# COPS5 – COP9 signalosome complex subunit 5 in Homo sapiens (entries 1 to 288 of 866)

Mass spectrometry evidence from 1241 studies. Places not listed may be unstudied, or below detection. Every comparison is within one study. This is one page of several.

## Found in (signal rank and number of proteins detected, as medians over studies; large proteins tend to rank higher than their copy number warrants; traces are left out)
SW1463 cells: rank 250 of 8600 (1 study)
circulating osteoprogenitor cells: rank 220 of 2900 (1 study)
oocytes: rank 240 of 1900 (1 study)
testis: rank 480 of 5700 (1 study)
HFFF-TERT fibroblasts (Homo sapiens with human cytomegalovirus): rank 580 of 5800 (1 study)
germinal vesicle oocytes: rank 600 of 6000 (1 study)
2-cell embryo: rank 650 of 6100 (1 study)
HEK293T cells (Homo sapiens with Severe acute respiratory syndrome coronavirus 2): rank 610 of 5200 (1 study)
retinal pigment epithelium: rank 840 of 7100 (1 study)
blood: rank 490 of 2200 (2 studies, 340 to 640)
K029A cells: rank 920 of 6600 (1 study)
Ewing sarcoma xenograft tumors (Homo sapiens with Mus musculus): rank 880 of 5600 (1 study)
NCI-H660 cells: rank 1100 of 9500 (1 study)
red blood cells: rank 340 of 840 (3 studies, 320 to 370)
cortical organoids: rank 830 of 4800 (5 studies, 710 to 2000)
Flp-In 293 cells: rank 1100 of 7700 (1 study)
HEK293 Flp-In cells: rank 1100 of 8400 (1 study)
lymphoma cell lines: rank 1200 of 9100 (1 study)
imBMEP-A cells: rank 760 of 3500 (1 study)
placenta barrier model: rank 1100 of 7000 (1 study)
iPSC-derived neuronal cells: rank 1100 of 7600 (1 study)
MDA-MB-415 cells: rank 840 of 4000 (1 study)
iPSC-derived dopaminergic neurons: rank 1200 of 8800 (1 study)
fibroblasts (Homo sapiens with Murine respirovirus): rank 1100 of 7300 (1 study)
memory T cells: rank 990 of 5500 (1 study)
VCaP cells: rank 1100 of 6300 (2 studies, 820 to 1300)
NB1 cells: rank 1200 of 8300 (2 studies, 1000 to 1400)
A549 cells (Homo sapiens with Simian adenovirus Y25 with Severe acute respiratory syndrome coronavirus 2): rank 1100 of 6400 (1 study)
HFFF-TERT fibroblasts (Homo sapiens with Vaccinia virus): rank 1100 of 6900 (2 studies, 860 to 1400)
HFFF-TERT fibroblasts: rank 1100 of 6900 (2 studies, 820 to 1400)
stem cell-derived cardiomyocyte aggregates: rank 850 of 4000 (1 study)
luminal progenitor cells: rank 1000 of 5800 (1 study)
lung microvascular endothelial cells: rank 920 of 4600 (1 study)
HLE-B3 cells: rank 930 of 4600 (1 study)
bone marrow reticulocytes: rank 570 of 1700 (1 study)
pheochromocytoma cells: rank 830 of 3600 (1 study)
1321N1 cells: rank 1400 of 11000 (1 study)
BLM cells: rank 1200 of 7700 (1 study)
fibroblasts: rank 1100 of 6800 (5 studies, 1100 to 2200)
organotypic epidermis: rank 1100 of 6700 (1 study)
double-positive cells: rank 1100 of 5800 (1 study)
hematopoietic stem cells: rank 830 of 3500 (1 study)
fibroblasts (Homo sapiens with human cytomegalovirus): rank 1200 of 6600 (1 study)
QH cells: rank 840 of 3500 (1 study)
thrombus: rank 500 of 1200 (1 study)
cultured adipocytes: rank 1100 of 6000 (1 study)
neurons: rank 1100 of 5800 (1 study)
SK-MEL-147 cells: rank 1300 of 8000 (1 study)
BT-20 cells: rank 1100 of 6000 (2 studies, 760 to 1500)
HPNE cells: rank 1000 of 4900 (1 study)
MRC-5 cells (Homo sapiens with Simian adenovirus Y25 with Severe acute respiratory syndrome coronavirus 2): rank 1100 of 5900 (1 study)
dorsolateral prefrontal cortex: rank 780 of 2800 (1 study)
reticulocytes: rank 500 of 1200 (1 study)
SNU-C5 cells (Homo sapiens with Escherichia coli): rank 1400 of 9100 (1 study)
articular chondrocytes: rank 1300 of 7200 (1 study)
MO3.13 cells: rank 850 of 3200 (1 study)
HCC1937 cells: rank 960 of 4100 (1 study)
MFM223 and MDA-MB-231 cells: rank 1300 of 6900 (1 study)
CD4+CCR6+ T cells: rank 1100 of 5000 (1 study)
aortic endothelial cells: rank 1200 of 6100 (2 studies, 220 to 2200)
MDA-MB-231-LM2 cells: rank 1200 of 5600 (1 study)
AC16 cells: rank 1300 of 6500 (2 studies, 1200 to 1300)
pluripotent stem cells: rank 1200 of 5600 (1 study)
MRC-5 cells: rank 1100 of 4700 (2 studies, 1000 to 1100)
ABC-1 cells: rank 920 of 3300 (1 study)
LGG275 astrocytoma cells: rank 1200 of 5300 (1 study)
TIG-3 cells: rank 1300 of 6700 (1 study)
LNCaP cells: rank 1200 of 6000 (7 studies, 650 to 2000)
mural thrombus: rank 670 of 1700 (1 study)
naive T cells: rank 1200 of 5400 (1 study)
glioma stem cells: rank 1400 of 7000 (3 studies, 1300 to 1500)
Ishikawa cells: rank 1200 of 5400 (2 studies, 630 to 1700)
SKOV3-IP1 cells: rank 1300 of 6300 (1 study)
bladder cancer cell lines: rank 1100 of 4900 (1 study)
mammary epithelial and breast cancer cell lines: rank 1100 of 4300 (1 study)
endothelial cells: rank 1100 of 4300 (1 study)
iPSC-derived myoblasts: rank 1200 of 5700 (1 study)
SNU-C5 cells: rank 1500 of 8000 (1 study)
LPS141 cells: rank 1300 of 6600 (1 study)
BJ-5ta cells: rank 1300 of 6400 (1 study)
iPSC-derived midbrain dopaminergic neurons: rank 1400 of 6800 (2 studies, 1300 to 1500)
Jurkat cells: rank 1300 of 6200 (17 studies, middle half 1000 to 1600)
MCF7 and T47D cells: rank 1400 of 7400 (1 study)
coronary artery endothelial cells: rank 1000 of 3900 (4 studies, 710 to 2000)
NCI-H1975 cells: rank 1200 of 5500 (2 studies, 1200 to 1300)
LM3 cells: rank 1200 of 5300 (1 study)
mobilized peripheral blood CD34+ cells: rank 1500 of 8300 (1 study)
neural progenitor cells: rank 1400 of 6500 (4 studies, 920 to 1700)
SEM cells: rank 1500 of 8100 (1 study)
T-REx-293 cells: rank 1400 of 7100 (2 studies, 1200 to 1600)
SUM159PT cells: rank 1300 of 5600 (5 studies, 960 to 2300)
telencephalic organoids: rank 1300 of 5900 (1 study)
iPSC-derived skeletal muscle cells: rank 580 of 1200 (1 study)
T47D cells: rank 1100 of 4300 (8 studies, middle half 940 to 1700)
BT-474 cells: rank 1300 of 5800 (4 studies, 840 to 1900)
SCC13 cells: rank 1100 of 4400 (1 study)
prefrontal cortex: rank 1200 of 5100 (2 studies, 850 to 1600)
urothelial cells: rank 1500 of 7500 (1 study)
NCI-H1568 cells: rank 1500 of 7200 (1 study)
QBI-293 cells: rank 1400 of 7000 (1 study)
iPSC-derived podocytes: rank 1000 of 3400 (1 study)
lentoid bodies: rank 1600 of 8700 (1 study)
HMy2.C1R cells: rank 1500 of 7700 (1 study)
glioblastoma stem cells: rank 1000 of 3400 (1 study)
left atrium: rank 1300 of 5300 (1 study)
HFF-1 cells (Homo sapiens with Human betaherpesvirus 5): rank 1200 of 5100 (1 study)
T24 cells: rank 1500 of 7700 (2 studies, 1500 to 1600)
cerebral organoids: rank 1300 of 5700 (8 studies, middle half 1200 to 1600)
blastocyst: rank 1300 of 5800 (1 study)
glioblastoma cells: rank 1400 of 6400 (5 studies, 990 to 2300)
SK-N-SH cells (Homo sapiens with Japanese encephalitis virus): rank 1000 of 3200 (1 study)
NALM-6 cells: rank 1600 of 8100 (1 study)
U-87 MG cells: rank 1500 of 7400 (3 studies, 1300 to 1600)
substantia nigra: rank 1200 of 4800 (3 studies, 1000 to 1700)
fibroblasts (Homo sapiens with Human betaherpesvirus 5): rank 1500 of 6900 (1 study)
pericytes: rank 1400 of 6500 (1 study)
naive pluripotent stem cells: rank 1200 of 4300 (1 study)
cholangiocytes: rank 1500 of 7500 (1 study)
A549 cells (Homo sapiens with Influenza A virus): rank 1500 of 7100 (4 studies, 1200 to 3900)
293T cells (Homo sapiens with Severe acute respiratory syndrome coronavirus 2): rank 1500 of 7600 (1 study)
premotor cortex: rank 1100 of 3700 (1 study)
SK-BR-3 cells: rank 1300 of 5600 (3 studies, 1200 to 3700)
dental pulp stem cells: rank 1200 of 4400 (1 study)
iPSC-derived astrocytes (Homo sapiens with JC polyomavirus): rank 1600 of 7600 (1 study)
pancreatic stellate cells: rank 1200 of 4200 (1 study)
PNT1A cells: rank 1300 of 5300 (1 study)
SK-N-SH cells (Homo sapiens with West Nile virus): rank 1000 of 3200 (1 study)
143B cells: rank 1200 of 4500 (1 study)
heart left ventricle: rank 1200 of 4300 (4 studies, 1000 to 1400)
SK-N-BE(2)-C cells: rank 1200 of 4700 (1 study)
urothelial cells (Homo sapiens with BK polyomavirus): rank 1600 of 7500 (1 study)
lens: rank 540 of 880 (2 studies)
HT-1080 cells: rank 1300 of 5000 (5 studies, 1100 to 1800)
Ewing sarcoma cells: rank 1600 of 7300 (1 study)
BT40 cells: rank 1200 of 4600 (1 study)
iPSC-derived neurons: rank 1500 of 6800 (6 studies, 1300 to 2000)
N/TERT keratinocytes: rank 1200 of 4700 (1 study)
Ramos cells: rank 1200 of 4500 (5 studies, 1100 to 1500)
soleus muscle: rank 1200 of 4700 (2 studies, 1000 to 1500)
Panc-1 cells: rank 1400 of 5900 (7 studies, 1200 to 1800)
OECM-1 cells: rank 1500 of 6700 (1 study)
RPE1 cells: rank 1200 of 4600 (3 studies, 920 to 1700)
left ventricle: rank 1300 of 5000 (5 studies, 1000 to 1400)
leukemic stem/progenitor cells: rank 1600 of 7800 (1 study)
glioblastoma tumor: rank 1000 of 3100 (1 study)
SW1990 cells: rank 1600 of 7000 (1 study)
dermal lymphatic endothelial cells: rank 1300 of 4600 (1 study)
synovial fibroblasts: rank 1400 of 6000 (1 study)
cancer cell lines: rank 1600 of 6900 (2 studies, 1000 to 2100)
SW620 cells: rank 1500 of 6500 (5 studies, 1300 to 1600)
pancreatic duct-like organoids: rank 1400 of 5200 (2 studies, 1300 to 1400)
SK-N-BE(2) cells: rank 1500 of 6600 (2 studies, 1100 to 1900)
MIA PaCa-2 cells: rank 1400 of 5600 (10 studies, middle half 1200 to 1700)
TT cells: rank 1700 of 8100 (1 study)
iris: rank 1000 of 2800 (1 study)
sperm: rank 1300 of 4500 (6 studies, 1200 to 1900)
HPAC cells: rank 1200 of 4300 (2 studies, 980 to 1500)
A431 cells: rank 1500 of 6200 (4 studies, 1100 to 1700)
glioblastoma primary cells: rank 1100 of 3200 (1 study)
WaGa cells (Homo sapiens with Merkel cell polyomavirus): rank 1200 of 4200 (1 study)
cancer-associated fibroblasts: rank 1600 of 6700 (2 studies, 1400 to 1700)
NCI-H929 cells: rank 1800 of 8500 (1 study)
HUVEC: rank 1500 of 6300 (6 studies, 690 to 2000)
LS180 cells: rank 2000 of 11000 (1 study)
GAMG cells: rank 1600 of 7000 (2 studies, 1500 to 1700)
kidney organoids: rank 1200 of 3800 (2 studies, 1100 to 1200)
iPSC-derived cardiomyocytes: rank 1300 of 4600 (8 studies, middle half 1000 to 1500)
anterior lens capsule: rank 1400 of 5500 (1 study)
liver sinusoidal endothelial cells: rank 1600 of 6800 (1 study)
SH-SY5Y cells: rank 1600 of 7100 (16 studies, middle half 1400 to 2000)
SK-N-SH cells: rank 1100 of 3300 (1 study)
KYSE-270 cells: rank 1700 of 8300 (1 study)
OPM-2 cells: rank 1700 of 8100 (1 study)
LN-229 cells: rank 860 of 2000 (2 studies, 610 to 1100)
WM239A cells: rank 1600 of 7200 (1 study)
HEK293 cells: rank 1500 of 6000 (47 studies, middle half 1300 to 1800)
LM2 cells: rank 1700 of 7400 (1 study)
umbilical vein endothelial cells: rank 1200 of 4100 (6 studies, 950 to 1900)
amnion: rank 900 of 2100 (1 study)
293T cells: rank 1400 of 5400 (2 studies, 1300 to 1500)
peripheral blood mononuclear cells: rank 1500 of 6100 (4 studies, 1400 to 2600)
A549-hACE2 cells: rank 1600 of 6700 (1 study)
Huh7 xenograft tumor (Homo sapiens with Mus musculus): rank 1300 of 4400 (1 study)
A431/CCKBR cells: rank 1200 of 3500 (1 study)
differentiated neural progenitor cells: rank 1500 of 5900 (1 study)
T-ALL cells: rank 1400 of 4800 (2 studies, 940 to 1800)
1BR3-hTERT cells: rank 1700 of 7400 (1 study)
U2OS cells: rank 1500 of 5400 (17 studies, middle half 1400 to 2000)
H1688 cells: rank 920 of 2200 (1 study)
OVCAR-8 cells: rank 1500 of 6000 (3 studies, 750 to 1600)
NCI-H838 cells: rank 1100 of 3100 (1 study)
UM-UC-3 cells: rank 1300 of 4100 (2 studies, 1100 to 1400)
Panc 10.05 cells: rank 1500 of 5500 (1 study)
blood platelets: rank 1000 of 2600 (4 studies, 850 to 1200)
22Rv1 cells: rank 1400 of 5200 (7 studies, 860 to 2200)
SK-MEL-2 cells: rank 1600 of 6600 (1 study)
HEK293A cells: rank 1300 of 4400 (1 study)
OCI-Ly1 cells: rank 1800 of 7900 (1 study)
pluripotent stem cell-derived neurons: rank 1300 of 4100 (1 study)
SW480 cells: rank 1600 of 6700 (8 studies, middle half 1400 to 2000)
A549-hACE2 cells (Homo sapiens with Severe acute respiratory syndrome coronavirus 2): rank 1600 of 6700 (1 study)
DAOY cells: rank 1500 of 5900 (2 studies, 1200 to 1900)
bone marrow stromal cells: rank 1100 of 2800 (2 studies, 950 to 1200)
hTERT RPE-1 cells: rank 1800 of 7800 (2 studies, 1000 to 2500)
right atrium: rank 1400 of 5200 (2 studies, 1400 to 1500)
MUTZ-3 cells: rank 1300 of 4200 (1 study)
iPSC-derived microglia: rank 1600 of 6500 (3 studies, 1500 to 2000)
skin organoid epidermis: rank 1700 of 7100 (1 study)
PC-3 cells: rank 1500 of 5800 (10 studies, middle half 1100 to 1600)
renal proximal tubular epithelial cells: rank 1700 of 7500 (1 study)
right ventricle myocardium: rank 1000 of 2600 (1 study)
cultured cancer cells: rank 1800 of 8300 (1 study)
pancreatic tumor: rank 1800 of 7600 (3 studies, 1700 to 2000)
KM12C cells: rank 1700 of 6800 (1 study)
iPSC-derived retinal pigment epithelium: rank 1700 of 7600 (1 study)
A673 cells: rank 1500 of 5900 (2 studies, 1400 to 1700)
HepAD38 cells: rank 1300 of 4400 (1 study)
midbrain organoids: rank 1300 of 4400 (2 studies, 810 to 1900)
RERF-LC-KJ cells: rank 1200 of 3300 (1 study)
HEK293T cells: rank 1500 of 5500 (42 studies, middle half 1300 to 2100)
RKO cells: rank 1500 of 5200 (9 studies, middle half 1100 to 1700)
HBEC3-KT cells: rank 1400 of 4600 (1 study)
U1 cells (Homo sapiens with Human immunodeficiency virus 1): rank 1600 of 6400 (1 study)
meibomian gland carcinoma cells: rank 1200 of 3800 (1 study)
A375 cells: rank 1600 of 5900 (14 studies, middle half 1300 to 2000)
HMEC-1 cells: rank 1200 of 3300 (1 study)
Expi293F cells: rank 1200 of 3400 (1 study)
MKL-1 cells (Homo sapiens with Merkel cell polyomavirus): rank 1300 of 3900 (1 study)
embryonic stem cells: rank 1700 of 7200 (5 studies, 1400 to 2800)
renal proximal tubular epithelial cells (Homo sapiens with BK polyomavirus): rank 1800 of 7500 (1 study)
colon cancer cells: rank 1600 of 6100 (1 study)
pancreatic cancer cells: rank 1600 of 6300 (3 studies, 1200 to 2800)
HAP1 cells: rank 1700 of 7100 (11 studies, middle half 1300 to 1900)
dermal fibroblasts: rank 1500 of 5700 (9 studies, middle half 1300 to 2000)
A549 cells: rank 1600 of 6300 (26 studies, middle half 1300 to 2100)
RD cells (Homo sapiens with Enterovirus A71): rank 1000 of 2600 (1 study)
H460 cells: rank 1700 of 6500 (1 study)
SET-2 cells: rank 1600 of 5900 (1 study)
MOLT-4 cells: rank 1500 of 5600 (2 studies, 1100 to 1900)
JeKo-1 cells: rank 1500 of 5500 (1 study)
coronary artery smooth muscle cells: rank 1200 of 3600 (2 studies, 1200 to 1300)
BT-549 cells: rank 1600 of 5900 (4 studies, 950 to 2800)
Hs 578T cells: rank 1600 of 5600 (2 studies, 770 to 2300)
mesangial cells: rank 1700 of 6800 (1 study)
HT-29 cells: rank 1800 of 7500 (5 studies, 1400 to 4100)
skeletal muscle organoids: rank 630 of 920 (1 study)
COR-L24 cells: rank 1900 of 8500 (1 study)
platelets: rank 1200 of 3500 (5 studies, 960 to 1600)
CD4+ CAR-T cells: rank 1500 of 5100 (1 study)
epidermis of skin equivalent: rank 1300 of 3700 (1 study)
LUHMES cells: rank 1400 of 4700 (2 studies, 710 to 2200)
HFF-1 cells: rank 1400 of 4700 (4 studies, 1100 to 2000)
internal thoracic artery endothelial cells: rank 1100 of 3000 (1 study)
dentate gyrus: rank 1500 of 4900 (1 study)
K562 cells: rank 1600 of 6000 (22 studies, middle half 1500 to 2000)
trophectoderm stem cells: rank 1100 of 3000 (1 study)
TEX cells: rank 1700 of 6800 (1 study)
SU.86.86 cells: rank 1900 of 7900 (1 study)
urothelial tumoroids: rank 1300 of 3800 (1 study)
cartilage chondrocytes: rank 1200 of 3100 (1 study)
RC-K8 cells: rank 1900 of 7800 (1 study)
HCT116 cells: rank 1600 of 5400 (31 studies, middle half 1300 to 1700)
colorectal cancer organoids: rank 1700 of 6200 (3 studies, 1300 to 1900)
Calu-3 cells (Homo sapiens with Severe acute respiratory syndrome coronavirus 2): rank 1800 of 7400 (4 studies, 1500 to 2400)
pericytes (Homo sapiens with Human immunodeficiency virus 1 with Severe acute respiratory syndrome coronavirus 2): rank 1700 of 6500 (1 study)
low-grade serous ovarian carcinoma cell lines: rank 1600 of 5500 (1 study)
brain: rank 1500 of 4700 (5 studies, 900 to 1700)
MV4-11 cells: rank 1700 of 6300 (6 studies, 1100 to 2100)
paraganglioma: rank 1300 of 3500 (1 study)
THP-1 macrophages (Homo sapiens with Vaccinia virus): rank 1800 of 7200 (1 study)
skin fibroblasts: rank 1400 of 4100 (9 studies, middle half 1200 to 1400)
entorhinal cortex: rank 1500 of 4800 (1 study)
prostate cancer organoids: rank 1800 of 7100 (1 study)
medulloblastoma tumor: rank 2000 of 8300 (1 study)
induced pluripotent stem cells: rank 1800 of 7300 (18 studies, middle half 1600 to 2100)
H1792 cells: rank 1200 of 2900 (1 study)
LX-2 cells: rank 1800 of 7300 (2 studies, 1800 to 1900)
EOL-1 cells: rank 1600 of 5900 (1 study)
NT2 cells: rank 1700 of 6100 (2 studies, 1500 to 1900)
cardiac fibroblasts: rank 1200 of 3200 (2 studies, 950 to 1500)
HaCaT cells: rank 1600 of 5800 (5 studies, 1300 to 1700)
HFFF2 cells: rank 1800 of 6700 (1 study)
iPSC-derived cardiac cells: rank 1800 of 6800 (1 study)
BJ fibroblasts: rank 1100 of 2500 (1 study)
A549-ACE2 cells (Homo sapiens with Severe acute respiratory syndrome-related coronavirus): rank 1600 of 5700 (1 study)
A549-ACE2 cells: rank 1600 of 5700 (3 studies, 1500 to 1800)
MM.1S cells: rank 1700 of 5900 (7 studies, 1400 to 1800)
mature monocyte-derived dendritic cells (Homo sapiens with human herpesvirus 1): rank 1300 of 3800 (1 study)